Title: Neurospora crassa NCU02661 – DNA-directed RNA polymerase subunit [Q7SH68]

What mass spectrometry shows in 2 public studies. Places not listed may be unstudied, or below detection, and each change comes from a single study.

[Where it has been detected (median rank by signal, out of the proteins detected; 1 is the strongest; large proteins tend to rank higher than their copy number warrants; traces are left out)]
cultured cells; no. 1800 of 2800 (1 study)
conidia; no. 2100 of 3600 (1 study)
mycelium; no. 2500 of 3600 (1 study)